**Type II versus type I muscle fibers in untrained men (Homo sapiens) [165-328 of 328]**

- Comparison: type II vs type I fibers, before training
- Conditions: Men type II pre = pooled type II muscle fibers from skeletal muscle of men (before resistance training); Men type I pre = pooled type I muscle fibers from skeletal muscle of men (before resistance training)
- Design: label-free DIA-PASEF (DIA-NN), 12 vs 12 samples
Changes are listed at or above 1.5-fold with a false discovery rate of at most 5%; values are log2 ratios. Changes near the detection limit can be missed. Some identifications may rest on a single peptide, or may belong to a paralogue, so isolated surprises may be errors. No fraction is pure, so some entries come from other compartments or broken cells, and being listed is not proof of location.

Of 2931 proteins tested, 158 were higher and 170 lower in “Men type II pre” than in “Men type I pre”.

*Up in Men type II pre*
gene	name	log2_ratio
PYGM	Glycogen phosphorylase, muscle form	+0.9
DDAH1	N(G),N(G)-dimethylarginine dimethylaminohydrolase 1	+0.9
EIF1AY	Eukaryotic translation initiation factor 1A, Y-chromosomal	+0.9
SUB1	Activated RNA polymerase II transcriptional coactivator p15	+0.9
PPP3CB	Serine/threonine-protein phosphatase 2B catalytic subunit beta isoform	+0.8
PANX1	Pannexin-1	+0.8
BPGM	Bisphosphoglycerate mutase	+0.8
FBN1	Fibrillin-1	+0.8
PFKL	ATP-dependent 6-phosphofructokinase, liver type	+0.8
MYOF	Myoferlin	+0.8
TMEM182	Transmembrane protein 182	+0.8
PKM	Pyruvate kinase PKM	+0.8
LRRFIP2	Leucine-rich repeat flightless-interacting protein 2	+0.8
EPB42	Protein 4.2	+0.8
PGM1	Phosphoglucomutase-1	+0.8
TECR	Very-long-chain enoyl-CoA reductase	+0.8
NFS1	Cysteine desulfurase	+0.8
CAMKV	CaM kinase-like vesicle-associated protein	+0.8
THOC2	THO complex subunit 2	+0.8
DHPS	Deoxyhypusine synthase	+0.8
SYNGR1	Synaptogyrin-1	+0.8
SNTB1	Beta-1-syntrophin	+0.8
PPP1R27	Protein phosphatase 1 regulatory subunit 27	+0.8
GPI	Glucose-6-phosphate isomerase	+0.8
CDKN1B	Cyclin-dependent kinase inhibitor 1B	+0.8
DNPH1	5-hydroxymethyl-dUMP N-hydrolase	+0.8
PPP3CA	Protein phosphatase 3 catalytic subunit alpha	+0.8
RPL12	Large ribosomal subunit protein uL11	+0.8
DEPTOR	DEP domain-containing mTOR-interacting protein	+0.7
PGAM2	Phosphoglycerate mutase 2	+0.7
RPS6KA5	Ribosomal protein S6 kinase alpha-5	+0.7
PAK1	Serine/threonine-protein kinase PAK 1	+0.7
SEC13	Protein SEC13 homolog	+0.7
BCAP29	B-cell receptor-associated protein 29	+0.7
GMPPB	Mannose-1-phosphate guanylyltransferase catalytic subunit beta	+0.7
NT5C1A	Cytosolic 5'-nucleotidase 1A	+0.7
TPD52	Tumor protein D52	+0.7
ALDOA	Fructose-bisphosphate aldolase A	+0.7
CACNB1	Voltage-dependent L-type calcium channel subunit beta-1	+0.7
CA8	Carbonic anhydrase-related protein	+0.7
RCN2	Reticulocalbin-2	+0.7
QDPR	Dihydropteridine reductase	+0.7
JSRP1	Junctional sarcoplasmic reticulum protein 1	+0.7
NAMPT	Nicotinamide phosphoribosyltransferase	+0.7
CPSF6	Cleavage and polyadenylation specificity factor subunit 6	+0.7
GATAD2B	Transcriptional repressor p66-beta	+0.7
PCMTD1	Protein-L-isoaspartate O-methyltransferase domain-containing protein 1	+0.7
H2BC20P	Putative histone H2B type 2-C	+0.7
SMIM11	Small integral membrane protein 11	+0.7
AP1B1	AP-1 complex subunit beta-1	+0.7
PELO	Protein pelota homolog	+0.7
FRMD8	FERM domain-containing protein 8	+0.7
TMT1A	Thiol S-methyltransferase TMT1A	+0.7
ROCK1	Rho-associated protein kinase 1	+0.7
HDHD3	Haloacid dehalogenase-like hydrolase domain-containing protein 3	+0.7
SQSTM1	Sequestosome-1	+0.6
MTPN	Myotrophin	+0.6
SSU72	RNA polymerase II subunit A C-terminal domain phosphatase SSU72	+0.6
RNF181	E3 ubiquitin-protein ligase RNF181	+0.6
LGALS3BP	Galectin-3-binding protein	+0.6
CD99L2	CD99 antigen-like protein 2	+0.6
RETREG1	Reticulophagy regulator 1	+0.6
PIN4	Peptidyl-prolyl cis-trans isomerase NIMA-interacting 4	+0.6
ARL8A	ADP-ribosylation factor-like protein 8A	+0.6
CHMP4B	Charged multivesicular body protein 4b	+0.6
TBCC	Tubulin-specific chaperone C	+0.6
TOR1AIP2	Torsin-1A-interacting protein 2	+0.6
CACNA1S	Voltage-dependent L-type calcium channel subunit alpha-1S	+0.6
STX12	Syntaxin-12	+0.6
IKBKB	Inhibitor of nuclear factor kappa-B kinase subunit beta	+0.6
MYOZ3	Myozenin-3	+0.6
EEF2K	Eukaryotic elongation factor 2 kinase	+0.6
RPS19	Small ribosomal subunit protein eS19	+0.6
PPIC	Peptidyl-prolyl cis-trans isomerase C	+0.6
AGL	Glycogen debranching enzyme	+0.6
ADSL	Adenylosuccinate lyase	+0.6

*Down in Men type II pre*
symbol	protein_name	log2_ratio
ECH1	Delta(3,5)-Delta(2,4)-dienoyl-CoA isomerase, mitochondrial	-0.8
CPT1B	Carnitine O-palmitoyltransferase 1, muscle isoform	-0.8
MCU	Calcium uniporter protein, mitochondrial	-0.8
MFAP4	Microfibril-associated glycoprotein 4	-0.8
LARS2	Leucine--tRNA ligase, mitochondrial	-0.8
ATP5MJ	ATP synthase F(0) complex subunit j, mitochondrial	-0.8
PDLIM2	PDZ and LIM domain protein 2	-0.8
ACADS	Short-chain specific acyl-CoA dehydrogenase, mitochondrial	-0.8
SLC25A20	Mitochondrial carnitine/acylcarnitine carrier protein	-0.8
BCKDHA	2-oxoisovalerate dehydrogenase subunit alpha, mitochondrial	-0.8
BST2	Bone marrow stromal antigen 2	-0.8
MPC2	Mitochondrial pyruvate carrier 2	-0.8
PSMB8	Proteasome subunit beta type-8	-0.8
VDAC3	Non-selective voltage-gated ion channel VDAC3	-0.8
MYO18B	Unconventional myosin-XVIIIb	-0.8
ABHD5	1-acylglycerol-3-phosphate O-acyltransferase ABHD5	-0.8
NARS2	Asparaginyl-tRNA synthetase	-0.8
MDH1	Malate dehydrogenase, cytoplasmic	-0.8
ETFA	Electron transfer flavoprotein subunit alpha, mitochondrial	-0.8
FABP3	Fatty acid-binding protein, heart	-0.8
IGKV4-1	Immunoglobulin kappa variable 4-1	-0.8
RILP	Rab-interacting lysosomal protein	-0.8
TIMMDC1	Complex I assembly factor TIMMDC1, mitochondrial	-0.8
CRAT	Carnitine O-acetyltransferase	-0.8
SMAP	Small acidic protein	-0.8
MRPS35	Small ribosomal subunit protein mS35	-0.8
PDIA4	Protein disulfide-isomerase A4	-0.8
MARCKS	Myristoylated alanine-rich C-kinase substrate	-0.7
TMEM126A	Transmembrane protein 126A	-0.7
AASDHPPT	L-aminoadipate-semialdehyde dehydrogenase-phosphopantetheinyl transferase	-0.7
ZFPL1	Zinc finger protein-like 1	-0.7
YWHAZ	14-3-3 protein zeta/delta	-0.7
ABLIM1	Actin-binding LIM protein 1	-0.7
ALDH1A1	Aldehyde dehydrogenase 1A1	-0.7
MAOB	Amine oxidase [flavin-containing] B	-0.7
AUH	Methylglutaconyl-CoA hydratase, mitochondrial	-0.7
NDUFB3	NADH dehydrogenase [ubiquinone] 1 beta subcomplex subunit 3	-0.7
ALDH7A1	Alpha-aminoadipic semialdehyde dehydrogenase	-0.7
TMLHE	Trimethyllysine dioxygenase, mitochondrial	-0.7
PPFIA4	Liprin-alpha-4	-0.7
CDC5L	Cell division cycle 5-like protein	-0.7
DHRS11	Dehydrogenase/reductase SDR family member 11	-0.7
BCKDHB	2-oxoisovalerate dehydrogenase subunit beta, mitochondrial	-0.7
ACAD9	Complex I assembly factor ACAD9, mitochondrial	-0.7
TDRD7	Tudor domain-containing protein 7	-0.7
GPD1L	Glycerol-3-phosphate dehydrogenase 1-like protein	-0.7
MSRA	Mitochondrial peptide methionine sulfoxide reductase	-0.7
SLC25A6	ADP/ATP translocase 3	-0.7
HADHA	Trifunctional enzyme subunit alpha, mitochondrial	-0.7
COQ8A	Atypical kinase COQ8A, mitochondrial	-0.7
ALDH2	Aldehyde dehydrogenase, mitochondrial	-0.7
ATP5MG	ATP synthase F(0) complex subunit g, mitochondrial	-0.7
COX6C	Cytochrome c oxidase subunit 6C	-0.7
MCCC2	Methylcrotonoyl-CoA carboxylase beta chain, mitochondrial	-0.7
HNRNPA0	Heterogeneous nuclear ribonucleoprotein A0	-0.6
DGLUCY	D-glutamate cyclase, mitochondrial	-0.6
ALDH4A1	Delta-1-pyrroline-5-carboxylate dehydrogenase, mitochondrial	-0.6
MICU2	Calcium uptake protein 2, mitochondrial	-0.6
L3HYPDH	Trans-3-hydroxy-L-proline dehydratase	-0.6
POLR1B	DNA-directed RNA polymerase I subunit RPA2	-0.6
DECR1	2,4-dienoyl-CoA reductase [(3E)-enoyl-CoA-producing], mitochondrial	-0.6
DNAJA4	DnaJ homolog subfamily A member 4	-0.6
ATP5ME	ATP synthase F(0) complex subunit e, mitochondrial	-0.6
ABCB10	ATP-binding cassette sub-family B member 10, mitochondrial	-0.6
ANKRD2	Ankyrin repeat domain-containing protein 2	-0.6
MT-ND5	NADH-ubiquinone oxidoreductase chain 5	-0.6
SUCLG2	Succinate--CoA ligase [GDP-forming] subunit beta, mitochondrial	-0.6
DTYMK	Thymidylate kinase	-0.6
PHIP	PH-interacting protein	-0.6
NDUFA2	NADH dehydrogenase [ubiquinone] 1 alpha subcomplex subunit 2	-0.6
DIABLO	Diablo IAP-binding mitochondrial protein	-0.6
ABHD11	sn-1-specific diacylglycerol lipase ABHD11	-0.6
FSCN1	Fascin	-0.6
PCCA	Propionyl-CoA carboxylase alpha chain, mitochondrial	-0.6
MYOT	Myotilin	-0.6
IDI1	Isopentenyl-diphosphate Delta-isomerase 1	-0.6
PPP2CA	Serine/threonine-protein phosphatase 2A catalytic subunit alpha isoform	-0.6
SFXN1	Sideroflexin-1	-0.6
UQCC1	Ubiquinol-cytochrome c reductase complex assembly factor 1	-0.6
TIMM8A	Mitochondrial import inner membrane translocase subunit Tim8 A	-0.6
TFB2M	Dimethyladenosine transferase 2, mitochondrial	-0.6
TOMM40	Mitochondrial import receptor subunit TOM40 homolog	-0.6
ACOT2	Acyl-coenzyme A thioesterase 2, mitochondrial	-0.6
ATP5PB	ATP synthase peripheral stalk subunit b, mitochondrial	-0.6
MCCC1	Methylcrotonoyl-CoA carboxylase subunit alpha, mitochondrial	-0.6
COQ10A	Coenzyme Q-binding protein COQ10 homolog A, mitochondrial	-0.6
NDUFB9	NADH dehydrogenase [ubiquinone] 1 beta subcomplex subunit 9	-0.6
ACADSB	Short/branched chain specific acyl-CoA dehydrogenase, mitochondrial	-0.6